reticulophagy regulator 1 (RETREG1) in Sus scrofa

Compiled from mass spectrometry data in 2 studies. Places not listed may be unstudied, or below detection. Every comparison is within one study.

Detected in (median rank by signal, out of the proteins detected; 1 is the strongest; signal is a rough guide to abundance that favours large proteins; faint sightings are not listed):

longissimus dorsi muscle: rank 1700 of 5100 (1 study)
pancreas: rank 4200 of 6900 (1 study)

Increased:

6 months vs 0 months old, large-body Lijiang pigs — longissimus dorsi muscle of large-body Lijiang pigs — 1.9x (n=3)
6 months vs 0 months old, small-body Lijiang pigs — longissimus dorsi muscle of small-body Lijiang pigs — 3.2x (n=3)